# DBNDD1 (Dysbindin domain-containing protein 1) in Homo sapiens

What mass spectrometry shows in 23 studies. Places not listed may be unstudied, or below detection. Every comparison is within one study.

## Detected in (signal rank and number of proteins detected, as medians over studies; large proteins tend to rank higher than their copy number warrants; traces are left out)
* MCF7 cells	no. 4500 of 8900 (1 study)
* embryonic stem cells	no. 4300 of 8100 (2 studies, 2700 to 5800)
* GP2d cells	no. 3900 of 6700 (1 study)
* MCF7 and T47D cells	no. 4300 of 7400 (1 study)
* MIA PaCa-2 cells	no. 4700 of 8600 (1 study)
* induced pluripotent stem cells	no. 5100 of 8400 (2 studies)
* 22Rv1 cells	no. 4800 of 7300 (1 study)
* HCT116 cells	no. 4900 of 7400 (1 study)
* MD55A3 cells	no. 5100 of 7700 (1 study)
* endothelial colony forming cells	no. 5800 of 8300 (1 study)
* PANC-1 cells	no. 6000 of 8600 (1 study)

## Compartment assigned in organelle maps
* cytosol, including cytoskeleton	U251 cells
* cytosol	HEK293 cells

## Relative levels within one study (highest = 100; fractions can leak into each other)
* MCF7 cells 100, HCC1187 cells 79, HCC70 cells 79, LCC2 cells 74, down to SK-BR-3 cells 45
* MCF7 cells 100, HCC1419 cells 68, CAL-51 cells 60, T47D cells 60, down to HCC38 cells 45
* HCC1937 cells 100, SUM185PE cells 95, MDA-MB-453 cells 77, HCC1599 cells 67, down to MDA-MB-231 cells 31

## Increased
* human HCC827 lung adenocarcinoma cells; gefitinib-resistant HCC827/GR vs parental HCC827: quantified only in GR resistant (n=3)
* human induced pluripotent stem cells 201B7 vs human dermal fibroblasts HDF1388 in culture; iPSC 201B7 vs parental dermal fibroblasts: quantified only in iPSC (n=3)
* human ReNcell neural stem cells differentiated into neurons; day 8 vs day 0 of neuronal induction, 2D culture: 1.6-fold (n=2)
* human ReNcell neural stem cells differentiated into neurons; day 18 vs day 0 of neuronal induction, 2D culture: 1.5-fold (n=2)

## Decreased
* embryoid bodies differentiated from human hi12 iPSCs vs human hi12 induced pluripotent stem cells; embryoid bodies vs iPSCs: 2.2-fold (n=3)
* embryoid bodies differentiated from human HS980 embryonic stem cells vs human HS980 embryonic stem cells; embryoid body differentiation vs undifferentiated stem cells: 1.6-fold (n=3)
* human HEK293T cells; MG132 vs DMSO in cysteine-free medium: 1.5-fold (n=4)
* human MCF7 breast cancer cells; tamoxifen-resistant (TAMR) vs parental, both serum-starved and unstimulated: 2.5-fold (n=3)
* human NCI-H1944 lung adenocarcinoma cells; IFN-γ (48 h) vs no IFN-γ, both with negative control siRNA: 1.4-fold (n=3)
* pancreatic cells differentiated in vitro from human embryonic stem cell line HUES8; day 59 duct-like organoids vs day 13 pancreatic progenitors: 2.1-fold (n=3)

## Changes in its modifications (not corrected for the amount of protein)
* S119 phosphorylation (Q9H9R9): human BT-474 cells; 10% serum (10 min) vs untreated: 2.7-fold higher (n=4)
* S119 phosphorylation (Q9H9R9): human DLD-1 cells; 10% serum (10 min) vs untreated: 4.1-fold higher (n=4)
* S119 phosphorylation (Q9H9R9): human HepG2 cells; 10% serum (10 min) vs untreated: 2.6-fold higher (n=4)
* S121 phosphorylation (Q9H9R9): human BT-474 cells; 10% serum (10 min) vs untreated: 9.7-fold higher (n=4)
* S121 phosphorylation (Q9H9R9): human DLD-1 cells; 10% serum (10 min) vs untreated: 8.7-fold higher (n=4)
* S121 phosphorylation (Q9H9R9): human HepG2 cells; 10% serum (10 min) vs untreated: 11-fold higher (n=4)